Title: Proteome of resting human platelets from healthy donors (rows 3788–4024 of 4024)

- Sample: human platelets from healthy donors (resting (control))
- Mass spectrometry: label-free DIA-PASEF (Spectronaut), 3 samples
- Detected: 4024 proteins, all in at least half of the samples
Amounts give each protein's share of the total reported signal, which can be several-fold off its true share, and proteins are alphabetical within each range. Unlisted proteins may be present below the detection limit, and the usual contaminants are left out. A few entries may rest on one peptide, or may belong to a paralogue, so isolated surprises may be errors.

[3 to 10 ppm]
gene	accession	description
ABRACL	Q9P1F3	Costars family protein ABRACL
ADIPOR1	Q96A54	Adiponectin receptor protein 1
AFG2A	Q8NB90	ATPase family gene 2 protein homolog A
AGO3	Q9H9G7	Protein argonaute-3
AGRN	O00468	Agrin
ANKRD13D	Q6ZTN6	Ankyrin repeat domain-containing protein 13D
ATG2B	Q96BY7	Autophagy-related protein 2 homolog B
ATP11A	P98196	Phospholipid-transporting ATPase IH
AVEN	Q9NQS1	Cell death regulator Aven
C17orf75	Q9HAS0	Protein Njmu-R1
CCND3	P30281	G1/S-specific cyclin-D3
CDH6	P55285	Cadherin-6
COL1A2	P08123	Collagen alpha-2(I) chain
COQ8B	Q96D53	Atypical kinase COQ8B, mitochondrial
CPEB4	Q17RY0	Cytoplasmic polyadenylation element-binding protein 4
DCAF11	Q8TEB1	DDB1- and CUL4-associated factor 11
DDO	Q99489	D-aspartate oxidase
DEF6	Q9H4E7	Differentially expressed in FDCP 6 homolog
DENND6A	Q8IWF6	Protein DENND6A
DIP2B	Q9P265	Disco-interacting protein 2 homolog B
ENOSF1	Q7L5Y1	Mitochondrial enolase superfamily member 1
FBXO40	Q9UH90	F-box only protein 40
FBXW5	Q969U6	F-box/WD repeat-containing protein 5
GABARAP	O95166	Gamma-aminobutyric acid receptor-associated protein
GLRX	P35754	Glutaredoxin-1
GXYLT1	Q4G148	Glucoside xylosyltransferase 1
HACE1	Q8IYU2	E3 ubiquitin-protein ligase HACE1
HPS5	Q9UPZ3	BLOC-2 complex member HPS5
KLHL42	Q9P2K6	Kelch-like protein 42
LEPROT	O15243	Leptin receptor gene-related protein
LPL	P06858	Lipoprotein lipase
MARCHF5	Q9NX47	E3 ubiquitin-protein ligase MARCHF5
MCEMP1	Q8IX19	Mast cell-expressed membrane protein 1
MCF2L	O15068	Guanine nucleotide exchange factor DBS
MCUR1	Q96AQ8	Mitochondrial calcium uniporter regulator 1
MYO1F	O00160	Unconventional myosin-If
NAA16	Q6N069	N-alpha-acetyltransferase 16, NatA auxiliary subunit
NFAT5	O94916	Nuclear factor of activated T-cells 5
NUP54	Q7Z3B4	Nucleoporin p54
OCC1	Q8TAD7	Overexpressed in colon carcinoma 1 protein
PPP2R1B	P30154	Serine/threonine-protein phosphatase 2A 65 kDa regulatory subunit A beta isoform
PRMT9	Q6P2P2	Protein arginine N-methyltransferase 9
PTER	Q96BW5	N-acetyltaurine hydrolase
PTGR2	Q8N8N7	Prostaglandin reductase 2
RAB9B	Q9NP90	Ras-related protein Rab-9B
RFFL	Q8WZ73	E3 ubiquitin-protein ligase rififylin
RNF121	Q9H920	E3 ubiquitin ligase RNF121
RPH3AL	Q9UNE2	Rab effector Noc2
RPS24	P62847	Small ribosomal subunit protein eS24
RUBCN	Q92622	Run domain Beclin-1-interacting and cysteine-rich domain-containing protein
SCO1	O75880	Protein SCO1 homolog, mitochondrial
SH3BP1	Q9Y3L3	SH3 domain-binding protein 1
SH3BP5L	Q7L8J4	SH3 domain-binding protein 5-like
SLC30A5	Q8TAD4	Proton-coupled zinc antiporter SLC30A5
SLC41A3	Q96GZ6	Solute carrier family 41 member 3
SLC66A2	Q8N2U9	Solute carrier family 66 member 2
SMAD4	Q13485	Mothers against decapentaplegic homolog 4
SMG8	Q8ND04	Nonsense-mediated mRNA decay factor SMG8
SMR3B	P02814	Submaxillary gland androgen-regulated protein 3B
SPIRE1	Q08AE8	Protein spire homolog 1
SPTBN4	Q9H254	Spectrin beta chain, non-erythrocytic 4
SRGAP2	O75044	SLIT-ROBO Rho GTPase-activating protein 2
TAPBPL	Q9BX59	Tapasin-related protein
TBC1D25	Q3MII6	TBC1 domain family member 25
TGFBRAP1	Q8WUH2	Transforming growth factor-beta receptor-associated protein 1
TIMM17B	O60830	Mitochondrial import inner membrane translocase subunit Tim17-B
TMEM9	Q9P0T7	Proton-transporting V-type ATPase complex assembly regulator TMEM9
TSC2	P49815	Tuberin
UAP1	Q16222	UDP-N-acetylhexosamine pyrophosphorylase
UBE2W	Q96B02	Ubiquitin-conjugating enzyme E2 W
UCKL1	Q9NWZ5	Uridine-cytidine kinase-like 1
UMAD1	C9J7I0	UBAP1-MVB12-associated (UMA)-domain containing protein 1
URI1	O94763	Unconventional prefoldin RPB5 interactor 1
USP32	Q8NFA0	Ubiquitin carboxyl-terminal hydrolase 32
VAMP3	Q15836	Vesicle-associated membrane protein 3
VARS2	Q5ST30	Valine--tRNA ligase, mitochondrial
VNN1	O95497	Pantetheinase
VPS13D	Q5THJ4	Intermembrane lipid transfer protein VPS13D
VWA8	A3KMH1	von Willebrand factor A domain-containing protein 8
WASHC2C	Q9Y4E1	WASH complex subunit 2C

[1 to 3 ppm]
gene	protein id	protein
ACCS	Q96QU6	1-aminocyclopropane-1-carboxylate synthase-like protein 1
ADCK5	Q3MIX3	Uncharacterized aarF domain-containing protein kinase 5
AFF3	P51826	AF4/FMR2 family member 3
AGPAT4	Q9NRZ5	1-acyl-sn-glycerol-3-phosphate acyltransferase delta
AMACR	Q9UHK6	Alpha-methylacyl-CoA racemase
ANK3	Q12955	Ankyrin-3
AP1M2	Q9Y6Q5	AP-1 complex subunit mu-2
AP5B1	Q2VPB7	AP-5 complex subunit beta-1
ARFRP1	Q13795	ADP-ribosylation factor-related protein 1
ARIH2	O95376	E3 ubiquitin-protein ligase ARIH2
B3GALT6	Q96L58	Beta-1,3-galactosyltransferase 6
BLOC1S2	Q6QNY1	Biogenesis of lysosome-related organelles complex 1 subunit 2
BPIFA1	Q9NP55	BPI fold-containing family A member 1
C6orf136	Q5SQH8	Uncharacterized protein C6orf136
CARD6	Q9BX69	Caspase recruitment domain-containing protein 6
CCDC134	Q9H6E4	Coiled-coil domain-containing protein 134
CDKN1B	P46527	Cyclin-dependent kinase inhibitor 1B
CHCHD2	Q9Y6H1	Coiled-coil-helix-coiled-coil-helix domain-containing protein 2
CHRAC1	Q9NRG0	Chromatin accessibility complex protein 1
CLPTM1L	Q96KA5	Lipid scramblase CLPTM1L
CLSTN2	Q9H4D0	Calsyntenin-2
CRPPA	A4D126	D-ribitol-5-phosphate cytidylyltransferase
CRTC3	Q6UUV7	CREB-regulated transcription coactivator 3
CYB5R4	Q7L1T6	Cytochrome b5 reductase 4
DIP2A	Q14689	Disco-interacting protein 2 homolog A
DNAAF10	Q96MX6	Dynein axonemal assembly factor 10
DUSP19	Q8WTR2	Dual specificity protein phosphatase 19
DYNLT1	P63172	Dynein light chain Tctex-type 1
EGFL7	Q9UHF1	Epidermal growth factor-like protein 7
EIF5A2	Q9GZV4	Eukaryotic translation initiation factor 5A-2
EVA1B	Q9NVM1	Protein eva-1 homolog B
FAM210B	Q96KR6	Protein FAM210B, mitochondrial
FKBP7	Q9Y680	Peptidyl-prolyl cis-trans isomerase FKBP7
GALNT4	Q8N4A0	Polypeptide N-acetylgalactosaminyltransferase 4
GBP2	P32456	Guanylate-binding protein 2
GIGYF2	Q6Y7W6	GRB10-interacting GYF protein 2
GPR108	Q9NPR9	Protein GPR108
HAX1	O00165	HCLS1-associated protein X-1
HCFC1	P51610	Host cell factor 1
HEATR6	Q6AI08	HEAT repeat-containing protein 6
HECA	Q9UBI9	Headcase protein homolog
HELZ	P42694	Probable helicase with zinc finger domain
HSPG2	P98160	Basement membrane-specific heparan sulfate proteoglycan core protein
HYAL3	O43820	Hyaluronidase-3
HYPK	Q9NX55	Huntingtin-interacting protein K
IFI27L2	Q9H2X8	Interferon alpha-inducible protein 27-like protein 2
IGF1R	P08069	Insulin-like growth factor 1 receptor
IPO4	Q8TEX9	Importin-4
IRS1	P35568	Insulin receptor substrate 1
JMJD7	P0C870	Bifunctional peptidase and (3S)-lysyl hydroxylase JMJD7
KCMF1	Q9P0J7	E3 ubiquitin-protein ligase KCMF1
KLC2	Q9H0B6	Kinesin light chain 2
KXD1	Q9BQD3	KxDL motif-containing protein 1
KYAT1	Q16773	Kynurenine--oxoglutarate transaminase 1
LSM8	O95777	U6 snRNA-associated Sm-like protein LSm8
MAPK8IP3	Q9UPT6	C-Jun-amino-terminal kinase-interacting protein 3
MAX	P61244	Protein max
MBNL3	Q9NUK0	Muscleblind-like protein 3
MFAP3	P55082	Microfibril-associated glycoprotein 3
MFNG	O00587	Beta-1,3-N-acetylglucosaminyltransferase manic fringe
MRPL49	Q13405	Large ribosomal subunit protein mL49
MVK	Q03426	Mevalonate kinase
NAA30	Q147X3	N-alpha-acetyltransferase 30
NAP1L5	Q96NT1	Nucleosome assembly protein 1-like 5
NBEA	Q8NFP9	Neurobeachin
NCOR1	O75376	Nuclear receptor corepressor 1
NEDD1	Q8NHV4	Protein NEDD1
NEMF	O60524	Ribosome quality control complex subunit NEMF
NOMO1	Q15155	BOS complex subunit NOMO1
NOS1AP	O75052	Carboxyl-terminal PDZ ligand of neuronal nitric oxide synthase protein
NRBF2	Q96F24	Nuclear receptor-binding factor 2
NRBP2	Q9NSY0	Nuclear receptor-binding protein 2
NUP155	O75694	Nuclear pore complex protein Nup155
ODR4	Q5SWX8	Protein odr-4 homolog
PANK2	Q9BZ23	Pantothenate kinase 2, mitochondrial
PCBD2	Q9H0N5	Pterin-4-alpha-carbinolamine dehydratase 2
PCNX3	Q9H6A9	Pecanex-like protein 3
PDXK	O00764	Pyridoxal kinase
PDZK1IP1	Q13113	PDZK1-interacting protein 1
PI4KB	Q9UBF8	Phosphatidylinositol 4-kinase beta
PIK3R2	O00459	Phosphatidylinositol 3-kinase regulatory subunit beta
PIKFYVE	Q9Y2I7	1-phosphatidylinositol 3-phosphate 5-kinase
PKP1	Q13835	Plakophilin-1
PLEKHA5	Q9HAU0	Pleckstrin homology domain-containing family A member 5
POGLUT2	Q6UW63	Protein O-glucosyltransferase 2
PRKCG	P05129	Protein kinase C gamma type
PSEN2	P49810	Presenilin-2
PSMG3	Q9BT73	Proteasome assembly chaperone 3
PSPH	P78330	Phosphoserine phosphatase
PTPRF	P10586	Receptor-type tyrosine-protein phosphatase F
PVALB	P20472	Parvalbumin alpha
PXK	Q7Z7A4	PX domain-containing protein kinase-like protein
PYCARD	Q9ULZ3	Apoptosis-associated speck-like protein containing a CARD
RAB31	Q13636	Ras-related protein Rab-31
RANBP3	Q9H6Z4	Ran-binding protein 3
RAPGEF6	Q8TEU7	Rap guanine nucleotide exchange factor 6
RASA2	Q15283	Ras GTPase-activating protein 2
RIPOR1	Q6ZS17	Rho family-interacting cell polarization regulator 1
RMND5A	Q9H871	E3 ubiquitin-protein transferase RMND5A
RNF114	Q9Y508	E3 ubiquitin-protein ligase RNF114
RPA1	P27694	Replication protein A 70 kDa DNA-binding subunit
RPA2	P15927	Replication protein A 32 kDa subunit
SCO2	O43819	Protein SCO2 homolog, mitochondrial
SEPTIN8	Q92599	Septin-8
SFN	P31947	14-3-3 protein sigma
SFXN5	Q8TD22	Sideroflexin-5
SH3GL2	Q99962	Endophilin-A1
SLC29A3	Q9BZD2	Equilibrative nucleoside transporter 3
SLC7A6	Q92536	Y+L amino acid transporter 2
SLC8A3	P57103	Sodium/calcium exchanger 3
SMG1	Q96Q15	Serine/threonine-protein kinase SMG1
SPRY2	O43597	Protein sprouty homolog 2
STK11IP	Q8N1F8	Serine/threonine-protein kinase 11-interacting protein
STX18	Q9P2W9	Syntaxin-18
STX2	P32856	Syntaxin-2
TBC1D22B	Q9NU19	TBC1 domain family member 22B
TCEAL3	Q969E4	Transcription elongation factor A protein-like 3
TIGD1	Q96MW7	Tigger transposable element-derived protein 1
TMEM168	Q9H0V1	Transmembrane protein 168
TMEM175	Q9BSA9	Endosomal/lysosomal proton channel TMEM175
TMEM184C	Q9NVA4	Transmembrane protein 184C
TMEM231	Q9H6L2	Transmembrane protein 231
TMEM62	Q0P6H9	Transmembrane protein 62
TMEM97	Q5BJF2	Sigma intracellular receptor 2
TOR3A	Q9H497	Torsin-3A
TPRG1L	Q5T0D9	Tumor protein p63-regulated gene 1-like protein
TPRKB	Q9Y3C4	EKC/KEOPS complex subunit TPRKB
TRAF7	Q6Q0C0	E3 ubiquitin-protein ligase TRAF7
TRHDE	Q9UKU6	Thyrotropin-releasing hormone-degrading ectoenzyme
TRIM65	Q6PJ69	E3 ubiquitin-protein ligase TRIM65
UBE2L6	O14933	Ubiquitin/ISG15-conjugating enzyme E2 L6
UBN1	Q9NPG3	Ubinuclein-1
UBOX5	O94941	RING finger protein 37
VANGL1	Q8TAA9	Vang-like protein 1
VASH1	Q7L8A9	Tubulinyl-Tyr carboxypeptidase 1
VRK2	Q86Y07	Serine/threonine-protein kinase VRK2
VWA1	Q6PCB0	von Willebrand factor A domain-containing protein 1
WDR41	Q9HAD4	WD repeat-containing protein 41
WDR45B	Q5MNZ6	WD repeat domain phosphoinositide-interacting protein 3
WDR6	Q9NNW5	tRNA (34-2'-O)-methyltransferase regulator WDR6
YRDC	Q86U90	Threonylcarbamoyl-AMP synthase
ZFYVE26	Q68DK2	Zinc finger FYVE domain-containing protein 26
ZNFX1	Q9P2E3	NFX1-type zinc finger-containing protein 1
ZYG11B	Q9C0D3	Protein zyg-11 homolog B

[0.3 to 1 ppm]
symbol	accession	description
B4GALT5	O43286	Beta-1,4-galactosyltransferase 5
EXOSC2	Q13868	Exosome complex component RRP4
FBXL8	Q96CD0	F-box/LRR-repeat protein 8
ICMT	O60725	Protein-S-isoprenylcysteine O-methyltransferase
ITPRIP	Q8IWB1	Inositol 1,4,5-trisphosphate receptor-interacting protein
LZTFL1	Q9NQ48	Leucine zipper transcription factor-like protein 1
MGAT5	Q09328	Alpha-1,6-mannosylglycoprotein 6-beta-N-acetylglucosaminyltransferase A
PBX1	P40424	Pre-B-cell leukemia transcription factor 1
RBM4	Q9BWF3	RNA-binding protein 4
SLC25A46	Q96AG3	Mitochondrial outer membrane protein SLC25A46
TNRC6B	Q9UPQ9	Trinucleotide repeat-containing gene 6B protein
USP11	P51784	Ubiquitin carboxyl-terminal hydrolase 11
ZDHHC3	Q9NYG2	Palmitoyltransferase ZDHHC3